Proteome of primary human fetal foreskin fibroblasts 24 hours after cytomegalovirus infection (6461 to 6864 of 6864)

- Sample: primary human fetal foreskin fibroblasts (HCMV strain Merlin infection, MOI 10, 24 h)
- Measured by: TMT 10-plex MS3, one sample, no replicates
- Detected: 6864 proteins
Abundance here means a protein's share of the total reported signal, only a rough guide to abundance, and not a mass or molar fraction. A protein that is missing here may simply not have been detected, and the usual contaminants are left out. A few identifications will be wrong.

6461. MSX1 — 6.8 ppm
6462. TWNK — 6.8 ppm
6463. PTP4A2 — 6.8 ppm
6464. COL15A1 — 6.8 ppm
6465. HINT3 — 6.8 ppm
6466. CCDC85B — 6.8 ppm
6467. CDC37L1 — 6.8 ppm
6468. STRIP2 — 6.7 ppm
6469. ZCCHC4 — 6.7 ppm
6470. KIF3C — 6.7 ppm
6471. CDA — 6.7 ppm
6472. SUGP2 — 6.7 ppm
6473. PYCR3 — 6.7 ppm
6474. CIP2A — 6.7 ppm
6475. SNX25 — 6.7 ppm
6476. BDP1 — 6.6 ppm
6477. RBM38 — 6.6 ppm
6478. UBN2 — 6.6 ppm
6479. WDR13 — 6.6 ppm
6480. HYI — 6.6 ppm
6481. FAM3A — 6.5 ppm
6482. NOCT — 6.5 ppm
6483. OPHN1 — 6.5 ppm
6484. ZCCHC10 — 6.5 ppm
6485. MICB — 6.5 ppm
6486. SLC26A6 — 6.5 ppm
6487. BNIP3L — 6.5 ppm
6488. ASF1B — 6.5 ppm
6489. KIF7 — 6.5 ppm
6490. CLSTN3 — 6.5 ppm
6491. LYSMD2 — 6.5 ppm
6492. PAPOLG — 6.5 ppm
6493. MYD88 — 6.5 ppm
6494. UQCRQ — 6.4 ppm
6495. C14orf119 — 6.4 ppm
6496. MOCS2 — 6.4 ppm
6497. DEDD — 6.4 ppm
6498. TCAIM — 6.4 ppm
6499. FKRP — 6.4 ppm
6500. ELP4 — 6.4 ppm
6501. ZNF316 — 6.3 ppm
6502. MED22 — 6.3 ppm
6503. CBLL1 — 6.3 ppm
6504. GKAP1 — 6.3 ppm
6505. LRIG2 — 6.3 ppm
6506. TRAPPC2L — 6.2 ppm
6507. STC1 — 6.2 ppm
6508. TULP3 — 6.2 ppm
6509. GPAA1 — 6.2 ppm
6510. DGCR2 — 6.2 ppm
6511. KANSL3 — 6.2 ppm
6512. CHRAC1 — 6.2 ppm
6513. MYL3 — 6.2 ppm
6514. STARD9 — 6.2 ppm
6515. COX15 — 6.2 ppm
6516. CCDC77 — 6.2 ppm
6517. ATP13A2 — 6.2 ppm
6518. WASHC2C — 6.1 ppm
6519. NFIX — 6.1 ppm
6520. SPRYD3 — 6.1 ppm
6521. FIG4 — 6.1 ppm
6522. US28 from Human cytomegalovirus — 6.1 ppm
6523. TAB2 — 6.1 ppm
6524. TLE1 — 6.1 ppm
6525. JUND — 6 ppm
6526. TSPAN9 — 6 ppm
6527. SEMA4C — 6 ppm
6528. KAT2A — 6 ppm
6529. SLC19A1 — 6 ppm
6530. B4GAT1 — 6 ppm
6531. SZT2 — 6 ppm
6532. CEP55 — 5.9 ppm
6533. UBE2C — 5.9 ppm
6534. XPA — 5.9 ppm
6535. SIVA1 — 5.9 ppm
6536. IBA57 — 5.9 ppm
6537. DPYD — 5.9 ppm
6538. ATXN7L3B — 5.9 ppm
6539. LDLRAP1 — 5.9 ppm
6540. NUDT1 — 5.9 ppm
6541. VKORC1 — 5.9 ppm
6542. TSPYL4 — 5.9 ppm
6543. LRIF1 — 5.9 ppm
6544. PLEKHG2 — 5.9 ppm
6545. PIP4P2 — 5.9 ppm
6546. APBB2 — 5.9 ppm
6547. NECAP1 — 5.8 ppm
6548. CCDC106 — 5.8 ppm
6549. ZNHIT1 — 5.8 ppm
6550. PAG1 — 5.8 ppm
6551. EIF3C — 5.8 ppm
6552. MRS2 — 5.8 ppm
6553. SIX4 — 5.8 ppm
6554. BIRC2 — 5.8 ppm
6555. ECD — 5.8 ppm
6556. SPIN1 — 5.8 ppm
6557. NDC80 — 5.8 ppm
6558. GTPBP6 — 5.8 ppm
6559. SS18L1 — 5.8 ppm
6560. BET1L — 5.7 ppm
6561. CCDC43 — 5.7 ppm
6562. PHLDA3 — 5.7 ppm
6563. SNAPC4 — 5.7 ppm
6564. PPIP5K1 — 5.7 ppm
6565. PNMA1 — 5.7 ppm
6566. ELOF1 — 5.7 ppm
6567. NBEAL1 — 5.6 ppm
6568. SLC30A6 — 5.6 ppm
6569. PEF1 — 5.6 ppm
6570. LYRM9 — 5.6 ppm
6571. GGT1 — 5.6 ppm
6572. SPOP — 5.6 ppm
6573. APBB1 — 5.6 ppm
6574. SELENOS — 5.6 ppm
6575. POLG2 — 5.6 ppm
6576. PLEKHH3 — 5.5 ppm
6577. TONSL — 5.5 ppm
6578. TNFRSF1A — 5.5 ppm
6579. ALG6 — 5.5 ppm
6580. RNF123 — 5.5 ppm
6581. DCAF5 — 5.5 ppm
6582. DLC1 — 5.5 ppm
6583. EGFL7 — 5.5 ppm
6584. CRY1 — 5.4 ppm
6585. COX17 — 5.4 ppm
6586. ENTR1 — 5.4 ppm
6587. BTD — 5.4 ppm
6588. CPLANE1 — 5.4 ppm
6589. CEP250 — 5.4 ppm
6590. NOA1 — 5.4 ppm
6591. ASB6 — 5.4 ppm
6592. B3GALT6 — 5.4 ppm
6593. SSR3 — 5.4 ppm
6594. DMXL2 — 5.4 ppm
6595. TM2D3 — 5.4 ppm
6596. SNTA1 — 5.4 ppm
6597. GTF2A1 — 5.4 ppm
6598. PTPN13 — 5.4 ppm
6599. ZFYVE26 — 5.4 ppm
6600. SKP2 — 5.3 ppm
6601. SOD3 — 5.3 ppm
6602. TXNDC15 — 5.3 ppm
6603. MT1E — 5.3 ppm
6604. IPO13 — 5.3 ppm
6605. MAPKAPK3 — 5.3 ppm
6606. CGREF1 — 5.3 ppm
6607. CIAO2A — 5.2 ppm
6608. MCC — 5.2 ppm
6609. NFATC1 — 5.2 ppm
6610. TNRC18 — 5.2 ppm
6611. FAM193A — 5.2 ppm
6612. GPR89A — 5.2 ppm
6613. US15 from Human cytomegalovirus — 5.2 ppm
6614. ETNK1 — 5.2 ppm
6615. AIF1L — 5.1 ppm
6616. MTFP1 — 5.1 ppm
6617. MAB21L1 — 5.1 ppm
6618. PIGB — 5.1 ppm
6619. ELP5 — 5.1 ppm
6620. ARID3A — 5.1 ppm
6621. CIAO2B — 5.1 ppm
6622. RAPGEF1 — 5.1 ppm
6623. SESTD1 — 5.1 ppm
6624. RIDA — 5.1 ppm
6625. FPGT — 5.1 ppm
6626. DPH5 — 5 ppm
6627. SDC1 — 5 ppm
6628. NEK3 — 5 ppm
6629. SYDE1 — 5 ppm
6630. RUNX3 — 5 ppm
6631. CRY2 — 5 ppm
6632. MEX3C — 5 ppm
6633. SEC11C — 5 ppm
6634. RPS6KB1 — 4.9 ppm
6635. KIF13A — 4.9 ppm
6636. MTF2 — 4.9 ppm
6637. MELTF — 4.9 ppm
6638. PKP4 — 4.9 ppm
6639. DAD1 — 4.9 ppm
6640. CDK16 — 4.9 ppm
6641. TTI2 — 4.9 ppm
6642. PIK3CD — 4.9 ppm
6643. BBS9 — 4.8 ppm
6644. E2F3 — 4.8 ppm
6645. ITPKB — 4.8 ppm
6646. EPHA6 — 4.8 ppm
6647. CHD6 — 4.8 ppm
6648. HAUS2 — 4.8 ppm
6649. POLR2M — 4.8 ppm
6650. OARD1 — 4.8 ppm
6651. HPS5 — 4.7 ppm
6652. AGO1 — 4.7 ppm
6653. MTMR12 — 4.7 ppm
6654. RHBDD3 — 4.7 ppm
6655. POLR3K — 4.7 ppm
6656. C1orf43 — 4.7 ppm
6657. EFCAB7 — 4.7 ppm
6658. HUS1 — 4.7 ppm
6659. JAM3 — 4.7 ppm
6660. ZNF667 — 4.7 ppm
6661. ZMAT3 — 4.7 ppm
6662. PLEKHF1 — 4.7 ppm
6663. AAMDC — 4.7 ppm
6664. LHPP — 4.6 ppm
6665. CBFA2T2 — 4.6 ppm
6666. CCDC80 — 4.6 ppm
6667. LENG1 — 4.6 ppm
6668. MROH1 — 4.6 ppm
6669. FBXL4 — 4.6 ppm
6670. RPL26L1 — 4.6 ppm
6671. MELK — 4.5 ppm
6672. DERL2 — 4.5 ppm
6673. WDR83 — 4.5 ppm
6674. NTAN1 — 4.5 ppm
6675. GYPC — 4.5 ppm
6676. PDF — 4.5 ppm
6677. TFPT — 4.4 ppm
6678. FAM111A — 4.4 ppm
6679. IFT172 — 4.4 ppm
6680. TMEM160 — 4.4 ppm
6681. PIGU — 4.4 ppm
6682. CRABP1 — 4.4 ppm
6683. RFLNB — 4.4 ppm
6684. WIPI1 — 4.4 ppm
6685. NCDN — 4.3 ppm
6686. ISCA1 — 4.3 ppm
6687. ARFGEF3 — 4.3 ppm
6688. AMMECR1 — 4.3 ppm
6689. VPS54 — 4.3 ppm
6690. CEP152 — 4.3 ppm
6691. NCOA2 — 4.3 ppm
6692. MTERF1 — 4.3 ppm
6693. MLPH — 4.2 ppm
6694. MTSS2 — 4.2 ppm
6695. TRPS1 — 4.2 ppm
6696. MSANTD2 — 4.2 ppm
6697. TUBA1C — 4.2 ppm
6698. PWWP2A — 4.2 ppm
6699. IKBKE — 4.1 ppm
6700. SMAD5 — 4.1 ppm
6701. CASKIN1 — 4.1 ppm
6702. TSHZ3 — 4.1 ppm
6703. MLLT11 — 4.1 ppm
6704. GATAD1 — 4.1 ppm
6705. MPV17L2 — 4.1 ppm
6706. MTRFR — 4.1 ppm
6707. SCRN3 — 4.1 ppm
6708. ZBTB8OS — 4 ppm
6709. AKIRIN2 — 4 ppm
6710. STON1 — 4 ppm
6711. DDX59 — 4 ppm
6712. HTRA3 — 4 ppm
6713. RRN3 — 3.9 ppm
6714. FAM8A1 — 3.9 ppm
6715. FAM169A — 3.9 ppm
6716. PCDH1 — 3.9 ppm
6717. ADCY6 — 3.8 ppm
6718. AMBRA1 — 3.8 ppm
6719. SMAD3 — 3.8 ppm
6720. ATF3 — 3.8 ppm
6721. ZNF93 — 3.7 ppm
6722. MITD1 — 3.7 ppm
6723. MAF1 — 3.7 ppm
6724. TAF5L — 3.7 ppm
6725. ENTPD5 — 3.7 ppm
6726. OTUD5 — 3.7 ppm
6727. YOD1 — 3.7 ppm
6728. ABCA2 — 3.7 ppm
6729. C8orf82 — 3.7 ppm
6730. RABIF — 3.7 ppm
6731. CCDC91 — 3.7 ppm
6732. PTPN14 — 3.7 ppm
6733. KCTD3 — 3.7 ppm
6734. RSPRY1 — 3.6 ppm
6735. TOPORS — 3.6 ppm
6736. MAP3K11 — 3.6 ppm
6737. PFKFB4 — 3.6 ppm
6738. RXYLT1 — 3.6 ppm
6739. CENPQ — 3.6 ppm
6740. BBS7 — 3.6 ppm
6741. PABPN1 — 3.6 ppm
6742. MFAP2 — 3.6 ppm
6743. CCNE1 — 3.5 ppm
6744. GATA2 — 3.5 ppm
6745. NUDT2 — 3.5 ppm
6746. S100A3 — 3.5 ppm
6747. MTM1 — 3.5 ppm
6748. PHC1 — 3.4 ppm
6749. ZFP36L2 — 3.4 ppm
6750. MED25 — 3.4 ppm
6751. NSMAF — 3.4 ppm
6752. CXXC5 — 3.4 ppm
6753. LZTR1 — 3.3 ppm
6754. DUSP23 — 3.3 ppm
6755. OTULINL — 3.3 ppm
6756. SIKE1 — 3.3 ppm
6757. LDB3 — 3.3 ppm
6758. ARHGAP31 — 3.3 ppm
6759. PHF12 — 3.3 ppm
6760. RPAP2 — 3.2 ppm
6761. NAT1 — 3.2 ppm
6762. AGT — 3.2 ppm
6763. C7orf25 — 3.1 ppm
6764. TRAF7 — 3.1 ppm
6765. TAF8 — 3.1 ppm
6766. CHCHD5 — 3.1 ppm
6767. ANAPC10 — 3.1 ppm
6768. MMS22L — 3 ppm
6769. MLF1 — 3 ppm
6770. DDR1 — 3 ppm
6771. FBXL19 — 3 ppm
6772. ARIH2 — 3 ppm
6773. ERCC6L — 3 ppm
6774. FBXW8 — 3 ppm
6775. NRBF2 — 2.9 ppm
6776. NR2F1 — 2.8 ppm
6777. DPY19L3 — 2.8 ppm
6778. MKRN1 — 2.8 ppm
6779. EFS — 2.8 ppm
6780. PPM1L — 2.7 ppm
6781. VPS51 — 2.7 ppm
6782. MZT2B — 2.7 ppm
6783. SOS1 — 2.7 ppm
6784. RBM4B — 2.7 ppm
6785. FAM89B — 2.7 ppm
6786. SRPX — 2.7 ppm
6787. RNF121 — 2.7 ppm
6788. SIRT2 — 2.6 ppm
6789. CEP78 — 2.6 ppm
6790. UBAP1 — 2.6 ppm
6791. WRAP53 — 2.6 ppm
6792. NUDT18 — 2.6 ppm
6793. TRADD — 2.6 ppm
6794. CLUAP1 — 2.6 ppm
6795. RAB6B — 2.6 ppm
6796. RHPN2 — 2.6 ppm
6797. TMCC2 — 2.6 ppm
6798. TTC14 — 2.5 ppm
6799. IFI30 — 2.5 ppm
6800. PDCD2L — 2.5 ppm
6801. NUP210 — 2.4 ppm
6802. E2F4 — 2.4 ppm
6803. FHIP1B — 2.4 ppm
6804. TRAF1 — 2.4 ppm
6805. PRKD2 — 2.4 ppm
6806. TYMP — 2.4 ppm
6807. CYP4V2 — 2.4 ppm
6808. KLF13 — 2.4 ppm
6809. CDC42EP5 — 2.4 ppm
6810. KLF4 — 2.3 ppm
6811. PDCL — 2.3 ppm
6812. OGFRL1 — 2.3 ppm
6813. DCUN1D4 — 2.3 ppm
6814. SLC39A8 — 2.2 ppm
6815. TUBGCP6 — 2.2 ppm
6816. CCND3 — 2.2 ppm
6817. LRRC20 — 2.2 ppm
6818. MAPK12 — 2.2 ppm
6819. BCAS3 — 2.2 ppm
6820. IFT25 — 2.1 ppm
6821. C12orf57 — 2.1 ppm
6822. ATG2A — 2.1 ppm
6823. AHR — 2.1 ppm
6824. REL — 2.1 ppm
6825. SFXN2 — 2.1 ppm
6826. ZNF827 — 2 ppm
6827. TMEM128 — 2 ppm
6828. CIAO3 — 2 ppm
6829. NPRL2 — 2 ppm
6830. REST — 1.9 ppm
6831. NXT1 — 1.9 ppm
6832. CITED2 — 1.9 ppm
6833. ATP8B1 — 1.9 ppm
6834. TBX5 — 1.8 ppm
6835. PLEKHA1 — 1.8 ppm
6836. ANAPC11 — 1.7 ppm
6837. RNASEH1 — 1.7 ppm
6838. TPPP3 — 1.7 ppm
6839. LIFR — 1.7 ppm
6840. KIF21A — 1.6 ppm
6841. CDK19 — 1.6 ppm
6842. AFAP1L2 — 1.6 ppm
6843. ATP5MK — 1.5 ppm
6844. CYTH1 — 1.5 ppm
6845. PHACTR4 — 1.4 ppm
6846. GON7 — 1.4 ppm
6847. UST — 1.4 ppm
6848. ZCCHC14 — 1.3 ppm
6849. COX11 — 1.3 ppm
6850. TMEM242 — 1.1 ppm
6851. ENOSF1 — 1.1 ppm
6852. CBLB — 1 ppm
6853. TESC — 1 ppm
6854. ATG3 — 1 ppm
6855. CDAN1 — 0.95 ppm
6856. WFDC1 — 0.94 ppm
6857. FEM1C — 0.93 ppm
6858. KCTD12 — 0.88 ppm
6859. TNIP1 — 0.84 ppm
6860. ARID3B — 0.8 ppm
6861. FN3K — 0.75 ppm
6862. GNAO1 — 0.64 ppm
6863. GINS1 — 0.6 ppm
6864. OSBP2 — 0.6 ppm